# Mouse lymph node naive CD4 T cells: 24 h anti-CD3/CD28 activation versus resting

Naive CD4 T cells were sorted from the lymph nodes of control mice, the wild-type counterparts in a study of T cell-specific Cct8 deletion. Cells were either lysed straight after sorting or first stimulated in culture for 24 hours with plate-bound anti-CD3 and soluble anti-CD28, which mimics antigen receptor engagement with costimulation. Cross-linking CD3 with CD28 costimulation drives resting T cells out of quiescence into growth ahead of their first division.

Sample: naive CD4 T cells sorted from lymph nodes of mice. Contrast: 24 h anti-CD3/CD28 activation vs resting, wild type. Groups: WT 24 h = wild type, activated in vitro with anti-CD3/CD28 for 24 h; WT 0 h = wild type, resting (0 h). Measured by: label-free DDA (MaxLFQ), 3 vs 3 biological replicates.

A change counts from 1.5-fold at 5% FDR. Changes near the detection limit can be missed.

Of 1664 proteins tested, 108 were higher and 25 lower in “WT 24 h” than in “WT 0 h”.

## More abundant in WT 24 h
gene	description	fold change	consistent replicates
Psat1	Phosphoserine aminotransferase	50x	3/3
Slc3a2	Amino acid transporter heavy chain SLC3A2	13x	3/3
Aars1	Alanine--tRNA ligase, cytoplasmic	9.6x	3/3
Slc7a5	Large neutral amino acids transporter small subunit 1	9.4x	3/3
Idi1	Isopentenyl-diphosphate Delta-isomerase 1	5.3x	3/3
Cblb	E3 ubiquitin-protein ligase CBL-B	5x	3/3
Caprin1	Caprin-1	4.9x	3/3
Shmt1	Serine hydroxymethyltransferase, cytosolic	4.4x	3/3
Umps	Uridine 5'-monophosphate synthase	4.3x	3/3
Shmt2	Serine hydroxymethyltransferase, mitochondrial	4x	3/3
Pcna	Proliferating cell nuclear antigen	4x	3/3
Hsph1	Heat shock protein 105 kDa	3.9x	3/3
Pdcd11	Protein RRP5 homolog	3.7x	3/3
Pdia6	Protein disulfide-isomerase A6	3.7x	3/3
Pno1	RNA-binding protein PNO1	3.7x	3/3
Eif4b	Eukaryotic translation initiation factor 4B	3.6x	3/3
Rpl22l1	Ribosomal protein eL22-like 1	3.6x	2/2
Cdv3	Protein CDV3	3.5x	3/3
Hdlbp	Vigilin	3.4x	3/3
Gars1	Glycine--tRNA ligase	3.2x	3/3
Cad	Multifunctional protein CAD	3.2x	3/3
Ybx1	Y-box-binding protein 1	3.2x	3/3
Septin11	Septin-11	3.2x	3/3
Iars1	Isoleucine--tRNA ligase, cytoplasmic	3.2x	3/3
G3bp1	Ras GTPase-activating protein-binding protein 1	3.1x	3/3
Nars1	Asparagine--tRNA ligase, cytoplasmic	3x	3/3
Naa50	N-alpha-acetyltransferase 50	2.9x	3/3
Btf3	Transcription factor BTF3	2.7x	3/3
Fkbp4	Peptidyl-prolyl cis-trans isomerase FKBP4	2.7x	3/3
Srpk1/Srpk3	SRSF protein kinase 1	2.7x	3/3
Lars1	Leucine--tRNA ligase, cytoplasmic	2.7x	3/3
Ubqln1	Ubiquilin-1	2.6x	3/3
Atxn2l	Ataxin-2-like protein	2.6x	3/3
Gart	Trifunctional purine biosynthetic protein adenosine-3	2.6x	3/3
Phgdh	D-3-phosphoglycerate dehydrogenase	2.6x	3/3
Dnajc7	DnaJ homolog subfamily C member 7	2.6x	3/3
Nfkb1	Nuclear factor NF-kappa-B p105 subunit	2.5x	3/3
Eif3g	Eukaryotic translation initiation factor 3 subunit G	2.5x	3/3
Nop2	28S rRNA (cytosine-C(5))-methyltransferase	2.5x	3/3
Snd1	Staphylococcal nuclease domain-containing protein 1	2.5x	3/3
Etf1	Eukaryotic peptide chain release factor subunit 1	2.5x	3/3
Pdap1	28 kDa heat- and acid-stable phosphoprotein	2.4x	3/3
Acot7	Cytosolic acyl coenzyme A thioester hydrolase	2.4x	3/3
Fasn	Fatty acid synthase	2.4x	3/3
Rps28	Small ribosomal subunit protein eS28	2.4x	3/3
Adss2	Adenylosuccinate synthetase isozyme 2	2.3x	3/3
Mcm6	DNA replication licensing factor MCM6	2.3x	3/3
Rpl36a	Large ribosomal subunit protein eL42	2.3x	3/3
Serbp1	SERPINE1 mRNA-binding protein 1	2.2x	3/3
Hsp90ab1	Heat shock protein HSP 90-beta	2.2x	3/3
Nmt1	Glycylpeptide N-tetradecanoyltransferase 1	2.2x	3/3
Ddx21	Nucleolar RNA helicase 2	2.2x	3/3
Pabpc1	Polyadenylate-binding protein 1	2.2x	3/3
Hnrnpdl	Heterogeneous nuclear ribonucleoprotein D-like	2.1x	3/3
Eif2s2	Eukaryotic translation initiation factor 2 subunit 2	2.1x	3/3
Rpl28	Large ribosomal subunit protein eL28	2.1x	3/3
Pa2g4	Proliferation-associated protein 2G4	2.1x	3/3
Rpl13	Large ribosomal subunit protein eL13	2.1x	3/3
Hsp90b1	Endoplasmin	2.1x	3/3
Eef1b	Elongation factor 1-beta	2x	3/3
Rpl27a	Large ribosomal subunit protein uL15	2x	3/3
Cct8	T-complex protein 1 subunit theta	2x	3/3
Nsun2	RNA cytosine C(5)-methyltransferase NSUN2	2x	3/3
Rps14	Small ribosomal subunit protein uS11	2x	3/3
Nifk	MKI67 FHA domain-interacting nucleolar phosphoprotein	2x	3/3
Impdh2	Inosine-5'-monophosphate dehydrogenase 2	2x	3/3
Mybbp1a	Myb-binding protein 1A	2x	3/3
Eef1g	Elongation factor 1-gamma	2x	3/3
Tars1	Threonine--tRNA ligase 1, cytoplasmic	2x	3/3
Tcp1	T-complex protein 1 subunit alpha	2x	3/3
Rpl5	Large ribosomal subunit protein uL18	1.9x	3/3
Rps27	Small ribosomal subunit protein eS27	1.9x	3/3
Mthfd1	C-1-tetrahydrofolate synthase, cytoplasmic	1.9x	3/3
Rpl35	Large ribosomal subunit protein uL29	1.9x	3/3
Rpl7a	Large ribosomal subunit protein eL8	1.9x	3/3
Rps18	Small ribosomal subunit protein uS13	1.9x	3/3
Ddx3x	ATP-dependent RNA helicase DDX3X	1.8x	3/3
Hspa5	Endoplasmic reticulum chaperone BiP	1.8x	3/3
Rpl18	Large ribosomal subunit protein eL18	1.8x	3/3
Rps9	Small ribosomal subunit protein uS4	1.8x	3/3
Hspa9	Stress-70 protein, mitochondrial	1.8x	3/3
Rps3a	Small ribosomal subunit protein eS1	1.8x	3/3
Rpl23a	Large ribosomal subunit protein uL23	1.8x	3/3
Rpl18a	Large ribosomal subunit protein eL20	1.8x	3/3
Rpl8	Large ribosomal subunit protein uL2	1.8x	3/3
Canx	Calnexin	1.8x	3/3
Rps5	Small ribosomal subunit protein uS7	1.7x	3/3
Rpl26	Large ribosomal subunit protein uL24	1.7x	3/3
Eif3i	Eukaryotic translation initiation factor 3 subunit I	1.7x	3/3
Rps15a	Small ribosomal subunit protein uS8	1.7x	3/3
Rpl3	Large ribosomal subunit protein uL3	1.7x	3/3
Psmd2	26S proteasome non-ATPase regulatory subunit 2	1.7x	3/3
Eif2s3x	Eukaryotic translation initiation factor 2 subunit 3, X-linked	1.7x	3/3
Rpl37a	Large ribosomal subunit protein eL43	1.7x	3/3
Psmc2	26S proteasome regulatory subunit 7	1.7x	3/3
Rpsa	Small ribosomal subunit protein uS2	1.7x	3/3
Aldoa	Fructose-bisphosphate aldolase A	1.6x	3/3
Rps25	Small ribosomal subunit protein eS25	1.6x	3/3
Rps3	Small ribosomal subunit protein uS3	1.6x	3/3
Rps4x	Small ribosomal subunit protein eS4	1.6x	3/3
Hsp90aa1	Heat shock protein HSP 90-alpha	1.6x	3/3
Rps8	Small ribosomal subunit protein eS8	1.6x	3/3
Rps19	Small ribosomal subunit protein eS19	1.6x	3/3
Rpl4	Large ribosomal subunit protein uL4	1.6x	3/3
Hspa8	Heat shock cognate 71 kDa protein	1.6x	3/3
Hspa4	Heat shock 70 kDa protein 4	1.6x	3/3
Eprs1	Bifunctional glutamate/proline--tRNA ligase	1.5x	3/3
Rpl7	Large ribosomal subunit protein uL30	1.5x	3/3

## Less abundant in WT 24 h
gene	protein name	fold change	consistent replicates
Pdcd4	Programmed cell death protein 4	83x	3/3
Cd247	T-cell surface glycoprotein CD3 zeta chain	13x	3/3
Ttc38	Tetratricopeptide repeat protein 38	6.7x	2/2
Lmna	Prelamin-A/C	5.2x	3/3
Cox6b1	Cytochrome c oxidase subunit 6B1	3.6x	3/3
Sting1	Stimulator of interferon genes protein	3.3x	3/3
Add3	Gamma-adducin	3.3x	3/3
Trbc1	T-cell receptor beta-1 chain C region	2.6x	2/2
Rasa3	Ras GTPase-activating protein 3	2.5x	3/3
Pdk1	[Pyruvate dehydrogenase (acetyl-transferring)] kinase isozyme 1, mitochondrial	2.4x	3/3
Sp100	Nuclear autoantigen Sp-100	2.2x	3/3
Sptbn1	Spectrin beta chain, non-erythrocytic 1	2.2x	3/3
Anxa11	Annexin A11	2.1x	3/3
Psma4	Proteasome subunit alpha type-4	2.1x	3/3
Sun2	SUN domain-containing protein 2	2x	3/3
Plec	Plectin	1.9x	3/3
Samhd1	Deoxynucleoside triphosphate triphosphohydrolase SAMHD1	1.8x	3/3
Hsd17b4	Peroxisomal multifunctional enzyme type 2	1.8x	3/3
Esyt1	Extended synaptotagmin-1	1.8x	3/3
Sptan1	Spectrin alpha chain, non-erythrocytic 1	1.8x	3/3
Hmgb2	High mobility group protein B2	1.7x	3/3
Vim	Vimentin	1.7x	3/3
Actn1	Alpha-actinin-1	1.5x	3/3
Mdh1	Malate dehydrogenase, cytoplasmic	1.5x	3/3
Anxa6	Annexin	1.5x	3/3

Proteins that rise are dominated by the growth and biosynthesis program of newly activated T cells: the CD98 amino acid transporter pair SLC3A2 and SLC7A5, serine synthesis and one-carbon enzymes (PSAT1, SHMT1, SHMT2), several cytoplasmic tRNA ligases, nucleotide synthesis (CAD, UMPS) and ribosome biogenesis factors. PDCD4, a translation repressor that is degraded once mTOR signalling is switched on, falls most sharply. The CD3 zeta chain and TCR beta constant region also fall, in keeping with the internalisation and degradation of the engaged receptor.